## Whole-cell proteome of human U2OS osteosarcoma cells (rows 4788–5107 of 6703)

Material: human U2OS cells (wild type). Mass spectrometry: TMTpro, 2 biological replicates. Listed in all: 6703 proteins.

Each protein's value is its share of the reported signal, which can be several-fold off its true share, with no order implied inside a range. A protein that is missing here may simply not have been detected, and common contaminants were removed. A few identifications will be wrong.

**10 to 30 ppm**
• AAMP – Angio-associated migratory cell protein
• ABCG2 – Broad substrate specificity ATP-binding cassette transporter ABCG2
• ABHD16A – Phosphatidylserine lipase ABHD16A
• ABRAXAS2 – BRISC complex subunit Abraxas 2
• ACP2 – Lysosomal acid phosphatase
• ACP6 – Lysophosphatidic acid phosphatase type 6
• ACYP1 – Acylphosphatase-1
• ADAM9 – Disintegrin and metalloproteinase domain-containing protein 9
• ADCY3 – Adenylate cyclase type 3
• ADIPOR1 – Adiponectin receptor protein 1
• ADISSP – Adipose-secreted signaling protein
• AGO1 – Protein argonaute-1
• AMDHD2 – N-acetylglucosamine-6-phosphate deacetylase
• ANAPC13 – Anaphase-promoting complex subunit 13
• ANAPC16 – Anaphase-promoting complex subunit 16
• ANGEL2 – Protein angel homolog 2
• ANKRD46 – Ankyrin repeat domain-containing protein 46
• APAF1 – Apoptotic protease-activating factor 1
• ARAP3 – Arf-GAP with Rho-GAP domain, ANK repeat and PH domain-containing protein 3
• ARMC9 – LisH domain-containing protein ARMC9
• ARMCX2 – Armadillo repeat-containing X-linked protein 2
• ATF7 – Cyclic AMP-dependent transcription factor ATF-7
• ATG2A – Autophagy-related protein 2 homolog A
• ATXN1L – Ataxin-1-like
• BACH1 – Transcription regulator protein BACH1
• BAD – Bcl2-associated agonist of cell death
• BAG1 – BAG family molecular chaperone regulator 1
• BCAS3 – BCAS3 microtubule associated cell migration factor
• BECN1 – Beclin-1
• BID – BH3-interacting domain death agonist
• BIRC5 – Baculoviral IAP repeat-containing protein 5
• BRD1 – Bromodomain-containing protein 1
• BTBD1 – BTB/POZ domain-containing protein 1
• C1orf43 – Protein C1orf43
• CAMKK2 – Calcium/calmodulin-dependent protein kinase kinase 2
• CASKIN2 – Caskin-2
• CASP2 – Caspase-2
• CD58 – Lymphocyte function-associated antigen 3
• CDC26 – Anaphase-promoting complex subunit CDC26
• CDK16 – Cyclin-dependent kinase 16
• CDR2L – Cerebellar degeneration-related protein 2-like
• CENPB – Major centromere autoantigen B
• CENPU – Centromere protein U
• CENPX – Centromere protein X
• CEP112 – Centrosomal protein of 112 kDa
• CEP135 – Centrosomal protein of 135 kDa
• CETN3 – Centrin-3
• CFAP298 – Cilia- and flagella-associated protein 298
• CFAP36 – Cilia- and flagella-associated protein 36
• CHPF – Chondroitin sulfate synthase 2
• CHST14 – Carbohydrate sulfotransferase 14
• CKAP2L – Cytoskeleton-associated protein 2-like
• CLCN7 – H(+)/Cl(-) exchange transporter 7
• CLSTN1 – Calsyntenin-1
• CNOT11 – CCR4-NOT transcription complex subunit 11
• CNOT6L – CCR4-NOT transcription complex subunit 6-like
• COMMD2 – COMM domain-containing protein 2
• COMMD9 – COMM domain-containing protein 9
• COX19 – Cytochrome c oxidase assembly protein COX19
• CRIP2 – Cysteine-rich protein 2
• CRLF3 – Cytokine receptor-like factor 3
• CRY1 – Cryptochrome-1
• CSNK1G1 – Casein kinase I isoform gamma-1
• CTNNA2 – Catenin alpha-2
• CTSL – Procathepsin L
• CTU2 – Cytoplasmic tRNA 2-thiolation protein 2
• CUSTOS – Protein CUSTOS
• CUX1 – Homeobox protein cut-like 1
• DCAF7 – DDB1- and CUL4-associated factor 7
• DCP1B – mRNA-decapping enzyme 1B
• DCUN1D3 – DCN1-like protein 3
• DENND1A – DENN domain-containing protein 1A
• DHDDS – Dehydrodolichyl diphosphate synthase complex subunit DHDDS
• DIPK2A – Divergent protein kinase domain 2A
• DIS3L – DIS3-like exonuclease 1
• DNAAF10 – Dynein axonemal assembly factor 10
• DNAJC17 – DnaJ homolog subfamily C member 17
• DOP1B – Protein DOP1B
• DPP8 – Dipeptidyl peptidase 8
• DSN1 – Kinetochore-associated protein DSN1 homolog
• DTNA – Dystrobrevin alpha
• DTWD1 – tRNA-uridine aminocarboxypropyltransferase 1
• EDEM2 – ER degradation-enhancing alpha-mannosidase-like protein 2
• EDRF1 – Erythroid differentiation-related factor 1
• EHMT2 – Histone-lysine N-methyltransferase EHMT2
• ELP5 – Elongator complex protein 5
• EPB41L4B – Band 4.1-like protein 4B
• ERBB2 – Receptor tyrosine-protein kinase erbB-2
• ERCC5 – DNA excision repair protein ERCC-5
• ERGIC2 – Endoplasmic reticulum-Golgi intermediate compartment protein 2
• EYA3 – Protein phosphatase EYA3
• EZH2 – Histone-lysine N-methyltransferase EZH2
• FAM193A – Protein FAM193A
• FANCA – Fanconi anemia group A protein
• FANCL – E3 ubiquitin-protein ligase FANCL
• FARP2 – FERM, ARHGEF and pleckstrin domain-containing protein 2
• FBXL12 – F-box/LRR-repeat protein 12
• FBXO17 – F-box only protein 17
• FBXO21 – F-box only protein 21
• FBXO3 – F-box only protein 3
• FUCA1 – Tissue alpha-L-fucosidase
• GCLM – Glutamate--cysteine ligase regulatory subunit
• GDPD1 – Lysophospholipase D GDPD1
• GLT8D1 – Glycosyltransferase 8 domain-containing protein 1
• GMDS – GDP-mannose 4,6 dehydratase
• GMEB1 – Glucocorticoid modulatory element-binding protein 1
• GMPR2 – GMP reductase 2
• GNG5 – Guanine nucleotide-binding protein G(I)/G(S)/G(O) subunit gamma-5
• GON7 – EKC/KEOPS complex subunit GON7
• GPATCH1 – G patch domain-containing protein 1
• GPRC5A – Retinoic acid-induced protein 3
• GPX4 – Phospholipid hydroperoxide glutathione peroxidase GPX4
• GRK2 – Beta-adrenergic receptor kinase 1
• GTF2H3 – General transcription factor IIH subunit 3
• H2AC25 – Histone H2A type 3
• HABP4 – Intracellular hyaluronan-binding protein 4
• HLA-A – HLA class I histocompatibility antigen, A alpha chain
• HLA-C – HLA class I histocompatibility antigen, C alpha chain
• HSD17B7 – 3-keto-steroid reductase/17-beta-hydroxysteroid dehydrogenase 7
• IBTK – Inhibitor of Bruton tyrosine kinase
• ID1 – DNA-binding protein inhibitor ID-1
• IGF1R – Insulin-like growth factor 1 receptor
• IRF2 – Interferon regulatory factor 2
• IRF3 – Interferon regulatory factor 3
• ISCU – Iron-sulfur cluster assembly enzyme ISCU
• ISOC2 – Isochorismatase domain-containing protein 2
• KHDC4 – KH homology domain-containing protein 4
• KIAA0319L – Dyslexia-associated protein KIAA0319-like protein
• KIF16B – Kinesin-like protein KIF16B
• KIF18A – Kinesin-like protein KIF18A
• KIF5C – Kinesin heavy chain isoform 5C
• KLHDC8B – Kelch domain-containing protein 8B
• KLHL7 – Kelch-like protein 7
• KTI12 – Protein KTI12 homolog
• KYAT1 – Kynurenine--oxoglutarate transaminase 1
• LAMTOR2 – Ragulator complex protein LAMTOR2
• LDB1 – LIM domain-binding protein 1
• LONP2 – Lon protease homolog 2, peroxisomal
• LRCH4 – Leucine-rich repeat and calponin homology domain-containing protein 4
• LSM3 – U6 snRNA-associated Sm-like protein LSm3
• LYPLAL1 – Lysophospholipase-like protein 1
• LZTS2 – Leucine zipper putative tumor suppressor 2
• MACO1 – Macoilin
• MAN2C1 – Alpha-mannosidase 2C1
• MAPKAP1 – Target of rapamycin complex 2 subunit MAPKAP1
• MAPRE3 – Microtubule-associated protein RP/EB family member 3
• MARS2 – Methionine--tRNA ligase, mitochondrial
• MASTL – Serine/threonine-protein kinase greatwall
• MFF – Mitochondrial fission factor
• MIB1 – E3 ubiquitin-protein ligase MIB1
• MINDY3 – Ubiquitin carboxyl-terminal hydrolase MINDY-3
• MON1B – Vacuolar fusion protein MON1 homolog B
• MOSPD2 – Motile sperm domain-containing protein 2
• MRFAP1 – MORF4 family-associated protein 1
• MRPL2 – Large ribosomal subunit protein uL2m
• MRPL34 – Large ribosomal subunit protein bL34m
• MRPL38 – Large ribosomal subunit protein mL38
• MRPL48 – Large ribosomal subunit protein mL48
• MSLN – Mesothelin
• MSMO1 – Methylsterol monooxygenase 1
• MT-ND1 – NADH-ubiquinone oxidoreductase chain 1
• MTCL1 – Microtubule cross-linking factor 1
• MTMR10 – Myotubularin-related protein 10
• MTMR3 – Phosphatidylinositol-3,5-bisphosphate 3-phosphatase MTMR3
• MTX3 – Metaxin-3
• MYORG – Myogenesis-regulating glycosidase
• NAA16 – N-alpha-acetyltransferase 16, NatA auxiliary subunit
• NADSYN1 – Glutamine-dependent NAD(+) synthetase
• NAGA – Alpha-N-acetylgalactosaminidase
• NAXD – ATP-dependent (S)-NAD(P)H-hydrate dehydratase
• NDUFA11 – NADH dehydrogenase [ubiquinone] 1 alpha subcomplex subunit 11
• NDUFB1 – NADH dehydrogenase [ubiquinone] 1 beta subcomplex subunit 1
• NDUFB6 – NADH dehydrogenase [ubiquinone] 1 beta subcomplex subunit 6
• NDUFS7 – NADH dehydrogenase [ubiquinone] iron-sulfur protein 7, mitochondrial
• NEK3 – Serine/threonine-protein kinase Nek3
• NGLY1 – Peptide-N(4)-(N-acetyl-beta-glucosaminyl)asparagine amidase
• NIN – Ninein
• NKTR – NK-tumor recognition protein
• NOL8 – Nucleolar protein 8
• NOM1 – Nucleolar MIF4G domain-containing protein 1
• NR3C1 – Glucocorticoid receptor
• NRF1 – Nuclear respiratory factor 1
• NTAQ1 – Protein N-terminal glutamine amidohydrolase
• NTMT1 – N-terminal Xaa-Pro-Lys N-methyltransferase 1
• NUBPL – Iron-sulfur cluster transfer protein NUBPL
• ORMDL1 – ORM1-like protein 1
• OTUD4 – OTU domain-containing protein 4
• OXNAD1 – Oxidoreductase NAD-binding domain-containing protein 1
• P4HTM – Transmembrane prolyl 4-hydroxylase
• PAIP2 – Polyadenylate-binding protein-interacting protein 2
• PCLAF – PCNA-associated factor
• PDE4DIP – Myomegalin
• PDF – Peptide deformylase, mitochondrial
• PDSS1 – All trans-polyprenyl-diphosphate synthase PDSS1
• PHF1 – PHD finger protein 1
• PHF8 – Histone lysine demethylase PHF8
• PIAS1 – E3 SUMO-protein ligase PIAS1
• PIBF1 – Progesterone-induced-blocking factor 1
• PINX1 – PIN2/TERF1-interacting telomerase inhibitor 1
• PIP5K1A – Phosphatidylinositol 4-phosphate 5-kinase type-1 alpha
• PKD2 – Polycystin-2
• PKN3 – Serine/threonine-protein kinase N3
• PKNOX2 – Homeobox protein PKNOX2
• PLA2G15 – Lysosomal phospholipase A and acyltransferase
• PLAUR – Urokinase plasminogen activator surface receptor
• PLEKHM2 – Pleckstrin homology domain-containing family M member 2
• PMVK – Phosphomevalonate kinase
• PNISR – Arginine/serine-rich protein PNISR
• PNPLA4 – Patatin-like phospholipase domain-containing protein 4
• PNPO – Pyridoxine-5'-phosphate oxidase
• POGK – Pogo transposable element with KRAB domain
• POP4 – Ribonuclease P protein subunit p29
• PPP4R2 – Serine/threonine-protein phosphatase 4 regulatory subunit 2
• PREX1 – Phosphatidylinositol 3,4,5-trisphosphate-dependent Rac exchanger 1 protein
• PRKACA – cAMP-dependent protein kinase catalytic subunit alpha
• PRMT9 – Protein arginine N-methyltransferase 9
• PTPRA – Receptor-type tyrosine-protein phosphatase alpha
• PWWP2A – PWWP domain-containing protein 2A
• R3HCC1 – R3H and coiled-coil domain-containing protein 1
• RAB24 – Ras-related protein Rab-24
• RAB6B – Ras-related protein Rab-6B
• RAF1 – RAF proto-oncogene serine/threonine-protein kinase
• RAPGEF1 – Rap guanine nucleotide exchange factor 1
• RAVER2 – Ribonucleoprotein PTB-binding 2
• RBFA – Putative ribosome-binding factor A, mitochondrial
• RBFOX2 – RNA binding protein fox-1 homolog 2
• RBL1 – Retinoblastoma-like protein 1
• RBM3 – RNA-binding protein 3
• RC3H1 – Roquin-1
• REEP4 – Receptor expression-enhancing protein 4
• RETREG2 – Reticulophagy regulator 2
• RFTN1 – Raftlin
• RING1 – E3 ubiquitin-protein ligase RING1
• RIOX1 – Ribosomal oxygenase 1
• RNASEH2B – Ribonuclease H2 subunit B
• RNASEH2C – Ribonuclease H2 subunit C
• RNASEL – 2-5A-dependent ribonuclease
• RNF14 – E3 ubiquitin-protein ligase RNF14
• RNF214 – RING finger protein 214
• RNF31 – E3 ubiquitin-protein ligase RNF31
• RPAP2 – Putative RNA polymerase II subunit B1 CTD phosphatase RPAP2
• RPL22L1 – Ribosomal protein eL22-like
• RRP8 – Ribosomal RNA-processing protein 8
• RSRC2 – Arginine/serine-rich coiled-coil protein 2
• RWDD4 – RWD domain-containing protein 4
• SCAI – Protein SCAI
• SEC61A1 – Protein transport protein Sec61 subunit alpha isoform 1
• SEMA7A – Semaphorin-7A
• SERF2 – Small EDRK-rich factor 2
• SFMBT1 – Scm-like with four MBT domains protein 1
• SGF29 – SAGA-associated factor 29
• SIPA1 – Signal-induced proliferation-associated protein 1
• SKA1 – SKA complex subunit 1
• SLC27A6 – Long-chain fatty acid transport protein 6
• SMURF2 – E3 ubiquitin-protein ligase SMURF2
• SMYD3 – Histone-lysine N-methyltransferase SMYD3
• SNRPB2 – U2 small nuclear ribonucleoprotein B''
• SP1 – Transcription factor Sp1
• SP100 – Nuclear autoantigen Sp-100
• SP2 – Transcription factor Sp2
• SPCS1 – Signal peptidase complex subunit 1
• SPINDOC – Spindlin interactor and repressor of chromatin-binding protein
• SPOUT1 – 28S rRNA (uridine-N(3))-methyltransferase
• SPTB – Spectrin beta chain, erythrocytic
• SRSF4 – Serine/arginine-rich splicing factor 4
• ST3GAL1 – CMP-N-acetylneuraminate-beta-galactosamide-alpha-2,3-sialyltransferase 1
• STARD3 – StAR-related lipid transfer protein 3
• STBD1 – Starch-binding domain-containing protein 1
• STIM2 – Stromal interaction molecule 2
• STX4 – Syntaxin-4
• SUFU – Suppressor of fused homolog
• SYT11 – Synaptotagmin-11
• SZRD1 – SUZ RNA-binding domain-containing
• SZT2 – KICSTOR complex protein SZT2
• TAF11 – Transcription initiation factor TFIID subunit 11
• TAF5L – TAF5-like RNA polymerase II p300/CBP-associated factor-associated factor 65 kDa subunit 5L
• TANC2 – Protein TANC2
• TBC1D2B – TBC1 domain family member 2B
• TCEAL4 – Transcription elongation factor A protein-like 4
• TCF12 – Transcription factor 12
• TDP1 – Tyrosyl-DNA phosphodiesterase 1
• TERT – Telomerase reverse transcriptase
• TFDP1 – Transcription factor Dp-1
• TGFBRAP1 – Transforming growth factor-beta receptor-associated protein 1
• TM9SF1 – Transmembrane 9 superfamily member 1
• TMCO4 – Transmembrane and coiled-coil domain-containing protein 4
• TMED1 – Transmembrane emp24 domain-containing protein 1
• TMEM131 – Transmembrane protein 131
• TMX2 – Thioredoxin-related transmembrane protein 2
• TOPBP1 – DNA topoisomerase 2-binding protein 1
• TPBG – Trophoblast glycoprotein
• TRAF7 – E3 ubiquitin-protein ligase TRAF7
• TRAPPC13 – Trafficking protein particle complex subunit 13
• TRIM2 – Tripartite motif-containing protein 2
• TRIT1 – tRNA dimethylallyltransferase
• TSPYL1 – Testis-specific Y-encoded-like protein 1
• TTC38 – Tetratricopeptide repeat protein 38
• TTC9C – Tetratricopeptide repeat protein 9C
• TUT7 – Terminal uridylyltransferase 7
• UBASH3B – Ubiquitin-associated and SH3 domain-containing protein B
• UBE2G1 – Ubiquitin-conjugating enzyme E2 G1
• UBE2Q1 – Ubiquitin-conjugating enzyme E2 Q1
• UBE3D – E3 ubiquitin-protein ligase E3D
• UQCR10 – Cytochrome b-c1 complex subunit 9
• USP16 – Ubiquitin carboxyl-terminal hydrolase 16
• UXS1 – UDP-glucuronic acid decarboxylase 1
• WWTR1 – WW domain-containing transcription regulator protein 1
• YIF1A – Protein YIF1A
• YIF1B – Protein YIF1B
• ZBTB11 – Zinc finger and BTB domain-containing protein 11
• ZDHHC17 – Palmitoyltransferase ZDHHC17
• ZFAND2B – AN1-type zinc finger protein 2B
• ZFHX3 – Zinc finger homeobox protein 3
• ZFPL1 – Zinc finger protein-like 1
• ZNF131 – Zinc finger protein 131
• ZNF277 – Zinc finger protein 277
• ZNF644 – Zinc finger protein 644
• ZNF687 – Zinc finger protein 687
• ZNF800 – Zinc finger protein 800
• ZNRD2 – Protein ZNRD2